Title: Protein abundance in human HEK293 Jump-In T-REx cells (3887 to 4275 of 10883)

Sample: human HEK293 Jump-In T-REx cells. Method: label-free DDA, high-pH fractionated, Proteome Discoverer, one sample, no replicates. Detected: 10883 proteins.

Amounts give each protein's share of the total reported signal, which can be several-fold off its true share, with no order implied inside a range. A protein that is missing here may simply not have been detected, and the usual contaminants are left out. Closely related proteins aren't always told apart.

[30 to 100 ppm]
gene	description
APTX	Aprataxin
ARL6IP4	ADP-ribosylation factor-like protein 6-interacting protein 4
DENND4A	C-myc promoter-binding protein
FAM120B	Constitutive coactivator of peroxisome proliferator-activated receptor gamma
HPF1	Histone PARylation factor 1

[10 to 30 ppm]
gene	description
ABI2	Abl interactor 2
ABL2	Tyrosine-protein kinase ABL2
ABR	Active breakpoint cluster region-related protein
ACTR8	Actin-related protein 8
ADA	Adenosine deaminase
AFF4	AF4/FMR2 family member 4
AFTPH	Aftiphilin
AGO1	Protein argonaute-1
AGTPBP1	Cytosolic carboxypeptidase 1
AHDC1	Transcription factor Gibbin
AKAP10	A-kinase anchor protein 10, mitochondrial
AKAP17A	A-kinase anchor protein 17A
AKT1S1	Proline-rich AKT1 substrate 1
ALG2	Alpha-1,3/1,6-mannosyltransferase ALG2
ANKRD26	Ankyrin repeat domain-containing protein 26
APOE	Apolipoprotein E
APOL2	Apolipoprotein L2
ARFIP2	Arfaptin-2
ARHGAP18	Rho GTPase-activating protein 18
ARL1	ADP-ribosylation factor-like protein 1
ARL8A	ADP-ribosylation factor-like protein 8A
ARMH3	Armadillo-like helical domain-containing protein 3
ARPC5L	Actin-related protein 2/3 complex subunit 5-like protein
ASXL1	Polycomb group protein ASXL1
ATP2B4	Plasma membrane calcium-transporting ATPase 4
ATPAF1	ATP synthase mitochondrial F1 complex assembly factor 1
B3GAT3	Galactosylgalactosylxylosylprotein 3-beta-glucuronosyltransferase 3
B3GLCT	Beta-1,3-glucosyltransferase
BCKDHB	2-oxoisovalerate dehydrogenase subunit beta, mitochondrial
BCL2L13	Bcl-2-like protein 13
BIRC2	Baculoviral IAP repeat-containing protein 2
BLOC1S2	Biogenesis of lysosome-related organelles complex 1 subunit 2
BLTP3A	Bridge-like lipid transfer protein family member 3A
BMI1	Polycomb complex protein BMI-1
BRAP	BRCA1-associated protein
BRIP1	Fanconi anemia group J protein
BUD13	BUD13 homolog
C11orf54	Ester hydrolase C11orf54
C19orf47	Uncharacterized protein C19orf47
C19orf53	Leydig cell tumor 10 kDa protein homolog
C5orf24	UPF0461 protein C5orf24
C8orf82	UPF0598 protein C8orf82
CABIN1	Calcineurin-binding protein cabin-1
CASP2	Caspase-2
CBX8	Chromobox protein homolog 8
CCDC134	Coiled-coil domain-containing protein 134
CCNA2	Cyclin-A2
CCNH	Cyclin-H
CD109	CD109 antigen
CD59	CD59 glycoprotein
CDT1	DNA replication factor Cdt1
CEP250	Centrosome-associated protein CEP250
CFAP298	Cilia- and flagella-associated protein 298
CHD2	Chromodomain-helicase-DNA-binding protein 2
CHML	Rab proteins geranylgeranyltransferase component A 2
CHMP6	Charged multivesicular body protein 6
CLK3	Dual specificity protein kinase CLK3
CLP1	Polyribonucleotide 5'-hydroxyl-kinase Clp1
CLU	Clusterin
CNN2	Calponin-2
COA7	Cytochrome c oxidase assembly factor 7
COBL	Protein cordon-bleu
COBLL1	Cordon-bleu protein-like 1
COG2	Conserved oligomeric Golgi complex subunit 2
COG8	Conserved oligomeric Golgi complex subunit 8
COL14A1	Collagen alpha-1(XIV) chain
COL6A3	Collagen alpha-3(VI) chain
COMMD9	COMM domain-containing protein 9
COQ9	Ubiquinone biosynthesis protein COQ9, mitochondrial
CPPED1	Serine/threonine-protein phosphatase CPPED1
CSNK1D	Casein kinase I isoform delta
CWF19L2	CWF19-like protein 2
CYRIB	CYFIP-related Rac1 interactor B
DCK	Deoxycytidine kinase
DCTN6	Dynactin subunit 6
DHRS11	Dehydrogenase/reductase SDR family member 11
DHX34	Probable ATP-dependent RNA helicase DHX34
DHX35	Probable ATP-dependent RNA helicase DHX35
DHX40	Probable ATP-dependent RNA helicase DHX40
DIP2A	Disco-interacting protein 2 homolog A
DNA2	DNA replication ATP-dependent helicase/nuclease DNA2
DOP1B	Protein DOP1B
DPM3	Dolichol-phosphate mannosyltransferase subunit 3
DPY30	Protein dpy-30 homolog
DROSHA	Ribonuclease 3
DTX3L	E3 ubiquitin-protein ligase DTX3L
DYNLT3	Dynein light chain Tctex-type 3
DYRK1A	Dual specificity tyrosine-phosphorylation-regulated kinase 1A
ECT2	Protein ECT2
ELL	RNA polymerase II elongation factor ELL
EME1	Structure-specific endonuclease subunit EME1
ENOSF1	Mitochondrial enolase superfamily member 1
EPCAM	Epithelial cell adhesion molecule
ERCC1	DNA excision repair protein ERCC-1
ERCC2	General transcription and DNA repair factor IIH helicase subunit XPD
ERCC3	General transcription and DNA repair factor IIH helicase/translocase subunit XPB
ERMP1	Endoplasmic reticulum metallopeptidase 1
EXO1	Exonuclease 1
EXOC6B	Exocyst complex component 6B
FAM114A1	Protein NOXP20
FAM177A1	Protein FAM177A1
FAM8A1	Protein FAM8A1
FARP2	FERM, ARHGEF and pleckstrin domain-containing protein 2
FBXO9	F-box only protein 9
FIBP	Acidic fibroblast growth factor intracellular-binding protein
FIGNL1	Fidgetin-like protein 1
FLYWCH2	FLYWCH family member 2
FMNL2	Formin-like protein 2
FNTA	Protein farnesyltransferase/geranylgeranyltransferase type-1 subunit alpha
FOXRED1	FAD-dependent oxidoreductase domain-containing protein 1
FSD1	Fibronectin type III and SPRY domain-containing protein 1
FUCA2	Plasma alpha-L-fucosidase
GABARAPL2	Gamma-aminobutyric acid receptor-associated protein-like 2
GDAP2	Ganglioside-induced differentiation-associated protein 2
GEMIN6	Gem-associated protein 6
GGPS1	Geranylgeranyl pyrophosphate synthase
GHDC	GH3 domain-containing protein
GLIPR2	Golgi-associated plant pathogenesis-related protein 1
GMFB	Glia maturation factor beta
GMPR	GMP reductase 1
GPATCH1	G patch domain-containing protein 1
GPATCH11	G patch domain-containing protein 11
GPX8	Probable glutathione peroxidase 8
GSE1	Genetic suppressor element 1
GTF2E2	Transcription initiation factor IIE subunit beta
GUK1	Guanylate kinase
GULP1	PTB domain-containing engulfment adapter protein 1
GUSB	Beta-glucuronidase
HAUS7	HAUS augmin-like complex subunit 7
HAUS8	HAUS augmin-like complex subunit 8
HDAC4	Histone deacetylase 4
HDDC3	Guanosine-3',5'-bis(diphosphate) 3'-pyrophosphohydrolase MESH1
HEATR6	HEAT repeat-containing protein 6
HINT3	Adenosine 5'-monophosphoramidase HINT3
HIRA	Protein HIRA
HOMER1	Homer protein homolog 1
HSPBAP1	HSPB1-associated protein 1
IAH1	Isoamyl acetate-hydrolyzing esterase 1 homolog
IBTK	Inhibitor of Bruton tyrosine kinase
IFT81	Intraflagellar transport protein 81 homolog
IGF1R	Insulin-like growth factor 1 receptor
IKBKG	NF-kappa-B essential modulator
INPP1	Inositol polyphosphate 1-phosphatase
IQSEC1	IQ motif and SEC7 domain-containing protein 1
ITGA4	Integrin alpha-4
IVNS1ABP	Influenza virus NS1A-binding protein
JADE3	Protein Jade-3
JPT2	Jupiter microtubule associated homolog 2
KCTD15	BTB/POZ domain-containing protein KCTD15
KDM3A	Lysine-specific demethylase 3A
KDM5A	Lysine-specific demethylase 5A
KGD4	Alpha-ketoglutarate dehydrogenase component 4
KIAA0319L	Dyslexia-associated protein KIAA0319-like protein
KLHL11	Kelch-like protein 11
KRAS	GTPase KRas
KTI12	Protein KTI12 homolog
L3MBTL2	Lethal(3)malignant brain tumor-like protein 2
LACTB	Serine beta-lactamase-like protein LACTB, mitochondrial
LAMA5	Laminin subunit alpha-5
LIMCH1	LIM and calponin homology domains-containing protein 1
LIMS1	LIM and senescent cell antigen-like-containing domain protein 1
LIN9	Protein lin-9 homolog
LLGL2	LLGL scribble cell polarity complex component 2
LONP2	Lon protease homolog 2, peroxisomal
LPCAT2	Lysophosphatidylcholine acyltransferase 2
LRRC1	Leucine-rich repeat-containing protein 1
LRRC8A	Volume-regulated anion channel subunit LRRC8A
LRRC8D	Volume-regulated anion channel subunit LRRC8D
LSM8	U6 snRNA-associated Sm-like protein LSm8
LZTFL1	Leucine zipper transcription factor-like protein 1
MAD2L1BP	MAD2L1-binding protein
MAP2K6	Dual specificity mitogen-activated protein kinase kinase 6
MAPK11	Mitogen-activated protein kinase 11
MAPK7	Mitogen-activated protein kinase 7
MAPKAPK2	MAP kinase-activated protein kinase 2
MARK1	Serine/threonine-protein kinase MARK1
MB21D2	Nucleotidyltransferase MB21D2
MBOAT7	Membrane-bound acylglycerophosphatidylinositol O-acyltransferase MBOAT7
MCC	Colorectal mutant cancer protein
MED16	Mediator of RNA polymerase II transcription subunit 16
MED17	Mediator of RNA polymerase II transcription subunit 17
MED20	Mediator of RNA polymerase II transcription subunit 20
MED27	Mediator of RNA polymerase II transcription subunit 27
MIB1	E3 ubiquitin-protein ligase MIB1
MID1IP1	Mid1-interacting protein 1
MIEN1	Migration and invasion enhancer 1
MIF4GD	MIF4G domain-containing protein
MLKL	Mixed lineage kinase domain-like protein
MMGT1	ER membrane protein complex subunit 5
MRPL21	Large ribosomal subunit protein bL21m
MRPL30	Large ribosomal subunit protein uL30m
MRPS21	Small ribosomal subunit protein bS21m
MTF2	Metal-response element-binding transcription factor 2
MTMR3	Phosphatidylinositol-3,5-bisphosphate 3-phosphatase MTMR3
MVP	Major vault protein
MXRA7	Matrix-remodeling-associated protein 7
MYO5C	Unconventional myosin-Vc
NAA20	N-alpha-acetyltransferase 20
NCBP2	Nuclear cap-binding protein subunit 2
NCOA2	Nuclear receptor coactivator 2
NDUFA3	NADH dehydrogenase [ubiquinone] 1 alpha subcomplex subunit 3
NDUFA6	NADH dehydrogenase [ubiquinone] 1 alpha subcomplex subunit 6
NEDD4	E3 ubiquitin-protein ligase NEDD4
NEK1	Serine/threonine-protein kinase Nek1
NEURL4	Neuralized-like protein 4
NF2	Merlin
NFATC2IP	NFATC2-interacting protein
NFIC	Nuclear factor 1 C-type
NHERF2	Na(+)/H(+) exchange regulatory cofactor NHE-RF2
NIN	Ninein
NIPSNAP3A	Protein NipSnap homolog 3A
NIT1	Deaminated glutathione amidase
NOA1	Nitric oxide-associated protein 1
NOL12	Nucleolar protein 12
NSMCE3	Non-structural maintenance of chromosomes element 3 homolog
NSUN4	5-cytosine rRNA methyltransferase NSUN4
NUB1	NEDD8 ultimate buster 1
NUDT1	Oxidized purine nucleoside triphosphate hydrolase
NUDT16L1	Tudor-interacting repair regulator protein
NUDT2	Bis(5'-nucleosyl)-tetraphosphatase [asymmetrical]
NXN	Nucleoredoxin
OFD1	Centriole and centriolar satellite protein OFD1
ORC1	Origin recognition complex subunit 1
ORC6	Origin recognition complex subunit 6
OS9	Protein OS-9
OSTF1	Osteoclast-stimulating factor 1
OTUD6B	Deubiquitinase OTUD6B
OXR1	Oxidation resistance protein 1
PARP4	Protein mono-ADP-ribosyltransferase PARP4
PATJ	InaD-like protein
PAXX	Protein PAXX
PBX2	Pre-B-cell leukemia transcription factor 2
PBXIP1	Pre-B-cell leukemia transcription factor-interacting protein 1
PCYOX1L	Prenylcysteine oxidase 1-like
PDE5A	cGMP-specific 3',5'-cyclic phosphodiesterase
PDZD8	PDZ domain-containing protein 8
PECR	Peroxisomal trans-2-enoyl-CoA reductase
PEX14	Peroxisomal membrane protein PEX14
PEX19	Peroxisomal biogenesis factor 19
PEX3	Peroxisomal biogenesis factor 3
PFKFB2	6-phosphofructo-2-kinase/fructose-2,6-bisphosphatase 2
PGM2L1	Glucose 1,6-bisphosphate synthase
PHF14	PHD finger protein 14
PHRF1	PHD and RING finger domain-containing protein 1
PIAS4	E3 SUMO-protein ligase PIAS4
PIBF1	Progesterone-induced-blocking factor 1
PIGS	GPI-anchor transamidase component PIGS
PIP4K2A	Phosphatidylinositol 5-phosphate 4-kinase type-2 alpha
PLEKHA6	Pleckstrin homology domain-containing family A member 6
PLEKHA7	Pleckstrin homology domain-containing family A member 7
POGLUT1	Protein O-glucosyltransferase 1
POGLUT2	Protein O-glucosyltransferase 2
POLE3	DNA polymerase epsilon subunit 3
POLR2F	DNA-directed RNA polymerases I, II, and III subunit RPABC2
POMGNT2	Protein O-linked-mannose beta-1,4-N-acetylglucosaminyltransferase 2
PPCDC	Phosphopantothenoylcysteine decarboxylase
PPP1R13B	Apoptosis-stimulating of p53 protein 1
PPP1R14C	Protein phosphatase 1 regulatory subunit 14C
PPP2R5A	Serine/threonine-protein phosphatase 2A 56 kDa regulatory subunit alpha isoform
PPP3CA	Protein phosphatase 3 catalytic subunit alpha
PPP3CB	Serine/threonine-protein phosphatase 2B catalytic subunit beta isoform
PRKAA2	5'-AMP-activated protein kinase catalytic subunit alpha-2
PRKAR2B	cAMP-dependent protein kinase type II-beta regulatory subunit
PRUNE1	Exopolyphosphatase PRUNE1
PRXL2A	Peroxiredoxin-like 2A
PSTPIP2	Proline-serine-threonine phosphatase-interacting protein 2
PTCD1	Pentatricopeptide repeat-containing protein 1, mitochondrial
PTP4A2	Protein tyrosine phosphatase type IVA 2
PTPN14	Tyrosine-protein phosphatase non-receptor type 14
PUS7L	Pseudouridylate synthase PUS7L
PVR	Poliovirus receptor
RAB11FIP5	Rab11 family-interacting protein 5
RAB12	Ras-related protein Rab-12
RAB32	Ras-related protein Rab-32
RAB8A	Ras-related protein Rab-8A
RABEP2	Rab GTPase-binding effector protein 2
RAD51AP1	RAD51-associated protein 1
RALGAPA1	Ral GTPase-activating protein subunit alpha-1
RBM15B	Putative RNA-binding protein 15B
RBPJ	Recombining binding protein suppressor of hairless
RBSN	Rabenosyn-5
RBX1	E3 ubiquitin-protein ligase RBX1
RER1	Protein RER1
RFX1	MHC class II regulatory factor RFX1
RHOB	Rho-related GTP-binding protein RhoB
RNF113A	E3 ubiquitin-protein ligase RNF113A
RNF181	E3 ubiquitin-protein ligase RNF181
RPL26L1	Ribosomal protein uL24-like
RPP40	Ribonuclease P protein subunit p40
RRP36	Ribosomal RNA processing protein 36 homolog
RUSC1	AP-4 complex accessory subunit RUSC1
SCAPER	S phase cyclin A-associated protein in the endoplasmic reticulum
SCARB2	Lysosome membrane protein 2
SDCCAG8	Serologically defined colon cancer antigen 8
SDE2	Splicing regulator SDE2
SDR39U1	Epimerase family protein SDR39U1
SERPINB9	Serpin B9
SETD1A	Histone-lysine N-methyltransferase SETD1A
SETD7	Histone-lysine N-methyltransferase SETD7
SH2B2	SH2B adapter protein 2
SH3BP4	SH3 domain-binding protein 4
SH3PXD2B	SH3 and PX domain-containing protein 2B
SHKBP1	SH3KBP1-binding protein 1
SIN3B	Paired amphipathic helix protein Sin3b
SIPA1L3	Signal-induced proliferation-associated 1-like protein 3
SIRT2	NAD-dependent protein deacetylase sirtuin-2
SLC15A4	Solute carrier family 15 member 4
SLC35A4	SLC35A4 upstream open reading frame protein
SLC39A3	Zinc transporter ZIP3
SLC44A1	Choline transporter-like protein 1
SLC5A6	Sodium-dependent multivitamin transporter
SMG7	Nonsense-mediated mRNA decay factor SMG7
SNAPIN	SNARE-associated protein Snapin
SORBS3	Vinexin
SORL1	Sortilin-related receptor
SPC24	Kinetochore protein Spc24
SPG11	Spatacsin
SPRYD4	SPRY domain-containing protein 4
SPTY2D1	Protein SPT2 homolog
SQLE	Squalene monooxygenase
STAMBPL1	AMSH-like protease
STAP2	Signal-transducing adaptor protein 2
STIM2	Stromal interaction molecule 2
STK10	Serine/threonine-protein kinase 10
STX10	Syntaxin-10
TAF4	Transcription initiation factor TFIID subunit 4
TAF6L	TAF6-like RNA polymerase II p300/CBP-associated factor-associated factor 65 kDa subunit 6L
TAF7	Transcription initiation factor TFIID subunit 7
TAP1	Antigen peptide transporter 1
TBC1D24	TBC1 domain family member 24
THTPA	Thiamine-triphosphatase
TIAM1	Rho guanine nucleotide exchange factor TIAM1
TIMM21	Mitochondrial import inner membrane translocase subunit Tim21
TMEM230	Transmembrane protein 230
TMSB4X	Thymosin beta-4
TOM1	Target of Myb1 membrane trafficking protein
TRAF6	TNF receptor-associated factor 6
TRAF7	E3 ubiquitin-protein ligase TRAF7
TRAPPC10	Trafficking protein particle complex subunit 10
TRAPPC12	Trafficking protein particle complex subunit 12
TRIM11	E3 ubiquitin-protein ligase TRIM11
TRIM2	Tripartite motif-containing protein 2
TRIM41	E3 ubiquitin-protein ligase TRIM41
TRIM65	E3 ubiquitin-protein ligase TRIM65
TRMT10A	tRNA methyltransferase 10 homolog A
TRMT13	tRNA:m(4)X modification enzyme TRM13 homolog
TRMU	Mitochondrial tRNA-specific 2-thiouridylase 1
TSEN2	tRNA-splicing endonuclease subunit Sen2
TSEN54	tRNA-splicing endonuclease subunit Sen54
TSSC4	U5 small nuclear ribonucleoprotein TSSC4
TTC7B	Tetratricopeptide repeat protein 7B
TTC9C	Tetratricopeptide repeat protein 9C
TXN2	Thioredoxin, mitochondrial
UCKL1	Uridine-cytidine kinase-like 1
UGGT2	UDP-glucose:glycoprotein glucosyltransferase 2
UNC13B	Protein unc-13 homolog B
USE1	Vesicle transport protein USE1
USP28	Ubiquitin carboxyl-terminal hydrolase 28
VAV2	Guanine nucleotide exchange factor VAV2
VIL1	Villin-1
VKORC1	Vitamin K epoxide reductase complex subunit 1
VPS26B	Vacuolar protein sorting-associated protein 26B
VPS54	Vacuolar protein sorting-associated protein 54
VPS72	Vacuolar protein sorting-associated protein 72 homolog
VRK2	Serine/threonine-protein kinase VRK2
VTI1B	Vesicle transport through interaction with t-SNAREs homolog 1B
WBP2	WW domain-binding protein 2
WDCP	WD repeat and coiled-coil-containing protein
WDR13	WD repeat-containing protein 13
WDR47	WD repeat-containing protein 47
XPNPEP3	Xaa-Pro aminopeptidase 3
YIF1B	Protein YIF1B
ZC2HC1A	Zinc finger C2HC domain-containing protein 1A
ZFC3H1	Zinc finger C3H1 domain-containing protein
ZFP91	E3 ubiquitin-protein ligase ZFP91
ZNF106	Zinc finger protein 106
ZNF281	Zinc finger protein 281
ZNF462	Zinc finger protein 462
ZNF511	Zinc finger protein 511
ZNF516	Zinc finger protein 516
ZNF644	Zinc finger protein 644
ZNF687	Zinc finger protein 687
ZNF771	Zinc finger protein 771
ZNRD2	Protein ZNRD2